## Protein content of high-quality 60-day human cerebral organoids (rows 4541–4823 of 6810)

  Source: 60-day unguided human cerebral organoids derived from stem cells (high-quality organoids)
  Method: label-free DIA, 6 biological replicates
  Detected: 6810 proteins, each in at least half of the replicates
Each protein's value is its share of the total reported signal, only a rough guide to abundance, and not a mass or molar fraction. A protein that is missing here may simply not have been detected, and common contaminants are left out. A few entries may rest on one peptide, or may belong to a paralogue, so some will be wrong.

Gene	Name	Share (ppm)	Detected in
TNIK	TRAF2 and NCK-interacting protein kinase	23	6/6
PAAF1	Proteasomal ATPase-associated factor 1	23	6/6
RAPGEF2	Rap guanine nucleotide exchange factor 2	23	6/6
ZC3H18	Zinc finger CCCH domain-containing protein 18	23	6/6
TSPAN3	Tetraspanin-3	23	6/6
ACYP2	Acylphosphatase-2	23	6/6
TIMM8B	Mitochondrial import inner membrane translocase subunit Tim8 B	23	6/6
PLCB4	1-phosphatidylinositol 4,5-bisphosphate phosphodiesterase beta-4	23	6/6
PHF14	PHD finger protein 14	23	6/6
ATAD2	ATPase family AAA domain-containing protein 2	23	6/6
HOMER1	Homer protein homolog 1	22	6/6
IRF2BP2	Interferon regulatory factor 2-binding protein 2	22	6/6
COL1A1	Collagen alpha-1(I) chain	22	6/6
GOLGA3	Golgin subfamily A member 3	22	6/6
PARD3	Partitioning defective 3 homolog	22	6/6
GPKOW	G-patch domain and KOW motifs-containing protein	22	6/6
PHLDB1	Pleckstrin homology-like domain family B member 1	22	6/6
ABCC4	ATP-binding cassette sub-family C member 4	22	6/6
UTP15	U3 small nucleolar RNA-associated protein 15 homolog	22	6/6
CHML	Rab proteins geranylgeranyltransferase component A 2	22	6/6
LHPP	Phospholysine phosphohistidine inorganic pyrophosphate phosphatase	22	6/6
SLC1A3	Excitatory amino acid transporter 1	22	6/6
KIF13B	Kinesin-like protein KIF13B	22	6/6
PDE4DIP	Myomegalin	22	6/6
DNAJC5	DnaJ homolog subfamily C member 5	22	6/6
RIOX1	Ribosomal oxygenase 1	22	6/6
TRIM46	Tripartite motif-containing protein 46	22	6/6
C19orf12	Protein C19orf12	22	6/6
ZFHX4	Zinc finger homeobox protein 4	22	6/6
HTRA2	Serine protease HTRA2, mitochondrial	22	6/6
SCAF11	Protein SCAF11	22	6/6
BAZ2A	Bromodomain adjacent to zinc finger domain protein 2A	22	6/6
PALMD	Palmdelphin	22	5/6
AATF	Protein AATF	22	6/6
MPPED2	Metallophosphoesterase MPPED2	22	6/6
CFAP410	Cilia- and flagella-associated protein 410	22	6/6
PDLIM2	PDZ and LIM domain protein 2	22	6/6
SCAI	Protein SCAI	22	6/6
NYNRIN	Protein NYNRIN	22	6/6
PTGES2	Prostaglandin E synthase 2	22	6/6
PRODH	Proline dehydrogenase 1, mitochondrial	22	6/6
SMARCAL1	SWI/SNF-related matrix-associated actin-dependent regulator of chromatin subfamily A-like protein 1	22	6/6
GBE1	1,4-alpha-glucan-branching enzyme	22	6/6
ARSD	Arylsulfatase D	22	6/6
PANK2	Pantothenate kinase 2, mitochondrial	22	6/6
TUBGCP4	Gamma-tubulin complex component 4	22	6/6
AFF4	AF4/FMR2 family member 4	22	6/6
APLP2	Amyloid beta precursor like protein 2	22	6/6
VTI1A	Vesicle transport through interaction with t-SNAREs homolog 1A	22	6/6
PPP1R9A	Neurabin-1	22	6/6
IKBKG	NF-kappa-B essential modulator	22	6/6
EYA3	Protein phosphatase EYA3	22	6/6
RELN	Reelin	22	6/6
ACOT1	Acyl-coenzyme A thioesterase 1	22	6/6
CUX1	Homeobox protein cut-like 1	22	6/6
B3GALT6	Beta-1,3-galactosyltransferase 6	22	6/6
WIPF2	WAS/WASL-interacting protein family member 2	22	6/6
LYPLAL1	Lysophospholipase-like protein 1	22	6/6
MTMR6	Phosphatidylinositol-3,5-bisphosphate 3-phosphatase MTMR6	22	6/6
EPS8	Epidermal growth factor receptor kinase substrate 8	22	6/6
CKS2	Cyclin-dependent kinases regulatory subunit 2	22	6/6
MMP2	72 kDa type IV collagenase	22	6/6
ESYT2	Extended synaptotagmin-2	22	6/6
NUDT2	Bis(5'-nucleosyl)-tetraphosphatase [asymmetrical]	22	6/6
LRP2	Low-density lipoprotein receptor-related protein 2	22	6/6
BCKDK	Branched-chain alpha-ketoacid dehydrogenase kinase	22	6/6
PPFIBP1	Liprin-beta-1	22	6/6
NBAS	NBAS subunit of NRZ tethering complex	22	6/6
NEU1	Sialidase-1	22	6/6
DNAAF10	Dynein axonemal assembly factor 10	22	6/6
NDRG3	Protein NDRG3	22	6/6
WEE1	Wee1-like protein kinase	22	5/6
SAAL1	Protein SAAL1	22	6/6
PLXNA3	Plexin-A3	22	6/6
SNRNP27	U4/U6.U5 small nuclear ribonucleoprotein 27 kDa protein	22	6/6
DNAJC2	DnaJ homolog subfamily C member 2	22	6/6
CRELD2	Protein disulfide isomerase CRELD2	22	6/6
NIPBL	Nipped-B-like protein	22	6/6
AUP1	Lipid droplet-regulating VLDL assembly factor AUP1	22	6/6
ARL5A	ADP-ribosylation factor-like protein 5A	22	6/6
SYN1	Synapsin-1	22	6/6
SERPINB1	Leukocyte elastase inhibitor	22	6/6
AURKB	Aurora kinase B	21	6/6
GDAP2	Ganglioside-induced differentiation-associated protein 2	21	6/6
SSNA1	Microtubule nucleation factor SSNA1	21	6/6
GCAT	2-amino-3-ketobutyrate coenzyme A ligase, mitochondrial	21	6/6
JAK1	Tyrosine-protein kinase JAK1	21	6/6
GEMIN7	Gem-associated protein 7	21	6/6
EMC7	Endoplasmic reticulum membrane protein complex subunit 7	21	6/6
MACO1	Macoilin	21	6/6
PDGFC	Platelet-derived growth factor C	21	6/6
SOAT1	Sterol O-acyltransferase 1	21	6/6
COX7A2L	Cytochrome c oxidase subunit 7A2-like, mitochondrial	21	6/6
IFT56	Intraflagellar transport protein 56	21	6/6
CLCC1	Chloride channel CLIC-like protein 1	21	6/6
DOHH	Deoxyhypusine hydroxylase	21	6/6
APC2	Adenomatous polyposis coli protein 2	21	6/6
GPAT4	Glycerol-3-phosphate acyltransferase 4	21	6/6
ITPRIP	Inositol 1,4,5-trisphosphate receptor-interacting protein	21	6/6
RRP15	RRP15-like protein	21	6/6
NDUFAF7	Protein arginine methyltransferase NDUFAF7, mitochondrial	21	6/6
CRLF3	Cytokine receptor-like factor 3	21	6/6
MRPL17	Large ribosomal subunit protein bL17m	21	6/6
MGME1	Mitochondrial genome maintenance exonuclease 1	21	6/6
MKRN2	E3 ubiquitin-protein ligase makorin-2	21	6/6
KDM3A	Lysine-specific demethylase 3A	21	6/6
SMAP2	Stromal membrane-associated protein 2	21	6/6
TTL	Tubulin--tyrosine ligase	21	6/6
CCNL2	Cyclin-L2	21	6/6
TAGLN	Transgelin	21	6/6
ITGA2	Integrin alpha-2	21	6/6
GIT2	ARF GTPase-activating protein GIT2	21	6/6
GCC2	GRIP and coiled-coil domain-containing protein 2	21	6/6
ARHGEF17	Rho guanine nucleotide exchange factor 17	21	6/6
ASH2L	Set1/Ash2 histone methyltransferase complex subunit ASH2	21	6/6
ACY1	Aminoacylase-1	21	6/6
CCNL1	Cyclin-L1	21	6/6
ADCYAP1R1	Pituitary adenylate cyclase-activating polypeptide type I receptor	21	5/6
CDC26	Anaphase-promoting complex subunit CDC26	21	6/6
KIF11	Kinesin-like protein KIF11	21	6/6
FUT11	GDP-fucose protein O-fucosyltransferase 4	21	6/6
AGTPBP1	Cytosolic carboxypeptidase 1	21	6/6
KDM5C	Lysine-specific demethylase 5C	21	6/6
SLC7A6	Y+L amino acid transporter 2	21	6/6
MAPKAPK3	MAP kinase-activated protein kinase 3	21	6/6
ELMO1	Engulfment and cell motility protein 1	21	6/6
HECTD3	E3 ubiquitin-protein ligase HECTD3	21	6/6
NCOA2	Nuclear receptor coactivator 2	21	6/6
METTL9	Protein-L-histidine N-pros-methyltransferase	21	6/6
NMD3	60S ribosomal export protein NMD3	21	6/6
HEPH	Hephaestin	21	6/6
ABL1	Tyrosine-protein kinase ABL1	21	6/6
TERF1	Telomeric repeat-binding factor 1	21	6/6
SUDS3	Sin3 histone deacetylase corepressor complex component SDS3	21	6/6
MYOF	Myoferlin	21	6/6
XPA	DNA repair protein complementing XP-A cells	21	6/6
UBE2L6	Ubiquitin/ISG15-conjugating enzyme E2 L6	21	6/6
TMT1A	Thiol S-methyltransferase TMT1A	21	6/6
ITCH	E3 ubiquitin-protein ligase Itchy homolog	21	6/6
ARK2N	Protein ARK2N	21	6/6
CCDC12	Coiled-coil domain-containing protein 12	21	6/6
CNOT8	CCR4-NOT transcription complex subunit 8	21	6/6
RGMA	Repulsive guidance molecule A	21	6/6
LZTS1	Leucine zipper putative tumor suppressor 1	21	6/6
PRR14	Proline-rich protein 14	21	6/6
CEND1	Cell cycle exit and neuronal differentiation protein 1	21	6/6
B3GNTL1	Queuosine-tRNA galactosyltransferase	21	6/6
NR2C2	Nuclear receptor subfamily 2 group C member 2	21	6/6
ZWILCH	Protein zwilch homolog	21	6/6
SP3	Transcription factor Sp3	21	6/6
NARF	Nuclear prelamin A recognition factor	21	6/6
C15orf40	UPF0235 protein C15orf40	21	6/6
CCDC92	Coiled-coil domain-containing protein 92	21	6/6
AP3M2	AP-3 complex subunit mu-2	21	6/6
BRMS1	Breast cancer metastasis-suppressor 1	21	6/6
PRCC	Proline-rich protein PRCC	21	6/6
FAM136A	Protein FAM136A	21	6/6
C17orf75	Protein Njmu-R1	21	6/6
RHOC	Rho-related GTP-binding protein RhoC	21	6/6
DDX56	Probable ATP-dependent RNA helicase DDX56	21	6/6
KDM2B	Lysine-specific demethylase 2B	21	6/6
MAGI2	Membrane-associated guanylate kinase, WW and PDZ domain-containing protein 2	21	6/6
POP4	Ribonuclease P protein subunit p29	21	6/6
PMS2	Mismatch repair endonuclease PMS2	21	6/6
HAUS5	HAUS augmin-like complex subunit 5	21	6/6
SCAPER	S phase cyclin A-associated protein in the endoplasmic reticulum	21	6/6
WAC	WW domain-containing adapter protein with coiled-coil	21	6/6
PRMT6	Protein arginine N-methyltransferase 6	21	6/6
INTS1	Integrator complex subunit 1	21	6/6
APIP	Methylthioribulose-1-phosphate dehydratase	21	6/6
ACSL5	Long-chain-fatty-acid--CoA ligase 5	21	3/6
ASF1B	Histone chaperone ASF1B	21	6/6
MT-ND1	NADH-ubiquinone oxidoreductase chain 1	21	6/6
PRMT2	Protein arginine N-methyltransferase 2	21	6/6
DDX49	Probable ATP-dependent RNA helicase DDX49	21	6/6
SDHC	Succinate dehydrogenase cytochrome b560 subunit, mitochondrial	21	6/6
ENDOD1	Endonuclease domain-containing 1 protein	21	6/6
KNOP1	Lysine-rich nucleolar protein 1	21	6/6
EIF2D	Eukaryotic translation initiation factor 2D	21	6/6
CIZ1	Cip1-interacting zinc finger protein	21	6/6
STXBP2	Syntaxin-binding protein 2	21	6/6
ARMC8	Armadillo repeat-containing protein 8	21	6/6
ABHD14B	Putative protein-lysine deacylase ABHD14B	21	6/6
KDM1B	Lysine-specific histone demethylase 2	21	6/6
GUCY1B1	Guanylate cyclase soluble subunit beta-1	21	6/6
CTTNBP2	Cortactin-binding protein 2	20	6/6
OTUD4	OTU domain-containing protein 4	20	6/6
CHURC1	Protein Churchill	20	6/6
USP4	Ubiquitin carboxyl-terminal hydrolase 4	20	6/6
COMMD6	COMM domain-containing protein 6	20	6/6
PHF3	PHD finger protein 3	20	6/6
BCAS3	BCAS3 microtubule associated cell migration factor	20	6/6
SLX9	Ribosome biogenesis protein SLX9 homolog	20	6/6
EML2	Echinoderm microtubule-associated protein-like 2	20	6/6
ZGPAT	Zinc finger CCCH-type with G patch domain-containing protein	20	6/6
LARP4B	La-related protein 4B	20	6/6
LONP2	Lon protease homolog 2, peroxisomal	20	6/6
LIPT2	Octanoyl-[acyl-carrier-protein]:protein N-octanoyltransferase LIPT2, mitochondrial	20	6/6
INTS8	Integrator complex subunit 8	20	6/6
TNS3	Tensin-3	20	6/6
CAMKK2	Calcium/calmodulin-dependent protein kinase kinase 2	20	6/6
UBE2J1	Ubiquitin-conjugating enzyme E2 J1	20	6/6
HACL1	2-hydroxyacyl-CoA lyase 1	20	6/6
TUT4	Terminal uridylyltransferase 4	20	6/6
CDK7	Cyclin-dependent kinase 7	20	6/6
UBXN2B	UBX domain-containing protein 2B	20	6/6
TXNL4B	Thioredoxin-like protein 4B	20	6/6
NOMO3	BOS complex subunit NOMO3	20	6/6
FAT4	Protocadherin Fat 4	20	6/6
GEMIN4	Gem-associated protein 4	20	6/6
RABGGTB	Geranylgeranyl transferase type-2 subunit beta	20	6/6
NFKBIE	NF-kappa-B inhibitor epsilon	20	6/6
HGSNAT	Heparan-alpha-glucosaminide N-acetyltransferase	20	6/6
NKAP	NF-kappa-B-activating protein	20	6/6
RALBP1	RalA-binding protein 1	20	6/6
METTL15	12S rRNA N(4)-cytidine methyltransferase METTL15	20	6/6
TRMT6	tRNA (adenine(58)-N(1))-methyltransferase non-catalytic subunit TRM6	20	6/6
SYNJ1	Synaptojanin-1	20	6/6
LINGO1	Leucine-rich repeat and immunoglobulin-like domain-containing nogo receptor-interacting protein 1	20	6/6
DOLK	Dolichol kinase	20	6/6
PCGF2	Polycomb group RING finger protein 2	20	6/6
RXRA	Retinoic acid receptor RXR-alpha	20	6/6
SFRP2	Secreted frizzled-related protein 2	20	6/6
ANKZF1	tRNA endonuclease ANKZF1	20	6/6
MAPK7	Mitogen-activated protein kinase 7	20	6/6
SENP2	Sentrin-specific protease 2	20	6/6
FAM177A1	Protein FAM177A1	20	6/6
THADA	tRNA (32-2'-O)-methyltransferase regulator THADA	20	6/6
NUDT14	Uridine diphosphate glucose pyrophosphatase NUDT14	20	6/6
MTIF2	Translation initiation factor IF-2, mitochondrial	20	6/6
REPS1	RalBP1-associated Eps domain-containing protein 1	20	6/6
HLTF	Helicase-like transcription factor	20	6/6
ING5	Inhibitor of growth protein 5	20	6/6
HDDC3	Guanosine-3',5'-bis(diphosphate) 3'-pyrophosphohydrolase MESH1	20	6/6
MICU2	Calcium uptake protein 2, mitochondrial	20	6/6
AMACR	Alpha-methylacyl-CoA racemase	20	6/6
ACTR6	Actin-related protein 6	20	6/6
AFAP1	Actin filament-associated protein 1	20	6/6
BCLAF3	BCLAF1 and THRAP3 family member 3	20	6/6
TCF7L2	Transcription factor 7-like 2	20	6/6
WDR75	WD repeat-containing protein 75	20	6/6
AKR1C3	Aldo-keto reductase family 1 member C3	20	6/6
STARD3	StAR-related lipid transfer protein 3	20	6/6
PIP5K1C	Phosphatidylinositol 4-phosphate 5-kinase type-1 gamma	20	6/6
RSBN1	Lysine-specific demethylase 9	20	6/6
ZNF423	Zinc finger protein 423	20	6/6
PMF1	Polyamine-modulated factor 1	20	6/6
MTHFD1L	Monofunctional C1-tetrahydrofolate synthase, mitochondrial	20	6/6
OSBPL3	Oxysterol-binding protein-related protein 3	20	6/6
GGA1	ADP-ribosylation factor-binding protein GGA1	20	6/6
GTF3C6	General transcription factor 3C polypeptide 6	20	6/6
RBKS	Ribokinase	20	6/6
DECR2	Peroxisomal 2,4-dienoyl-CoA reductase [(3E)-enoyl-CoA-producing]	20	6/6
ABLIM1	Actin-binding LIM protein 1	20	6/6
MEIS3P1	Putative homeobox protein Meis3-like 1	20	6/6
RRP8	Ribosomal RNA-processing protein 8	20	6/6
SYVN1	E3 ubiquitin-protein ligase synoviolin	20	6/6
CTDSPL2	CTD small phosphatase-like protein 2	20	6/6
CEP44	Centrosomal protein of 44 kDa	20	6/6
TRBV18	T cell receptor beta variable 18	20	6/6
MALT1	Mucosa-associated lymphoid tissue lymphoma translocation protein 1	20	6/6
MEX3C	RNA-binding E3 ubiquitin-protein ligase MEX3C	20	6/6
TXNIP	Thioredoxin-interacting protein	20	6/6
KPTN	KICSTOR complex protein kaptin	20	6/6
KDM4B	Lysine-specific demethylase 4B	20	6/6
PCSK1N	ProSAAS	20	6/6
ECE1	Endothelin-converting enzyme 1	20	6/6
KIF4A	Chromosome-associated kinesin KIF4A	20	6/6
TTC4	Tetratricopeptide repeat protein 4	20	6/6
MYO1D	Unconventional myosin-Id	20	6/6
SH2B1	SH2B adapter protein 1	20	6/6
ITFG2	KICSTOR complex protein ITFG2	20	6/6
NIPA1	Magnesium transporter NIPA1	20	6/6
ARHGEF40	Rho guanine nucleotide exchange factor 40	20	6/6
NADSYN1	Glutamine-dependent NAD(+) synthetase	20	6/6
ROBO1	Roundabout homolog 1	20	6/6
ARMH3	Armadillo-like helical domain-containing protein 3	20	6/6
ENPP4	Bis(5'-adenosyl)-triphosphatase ENPP4	20	6/6
CALB2	Calretinin	20	6/6
TATDN3	Deoxyribonuclease TATDN3	19	6/6
DDX24	ATP-dependent RNA helicase DDX24	19	6/6
TBL1X	F-box-like/WD repeat-containing protein TBL1X	19	6/6
TTC17	Tetratricopeptide repeat protein 17	19	6/6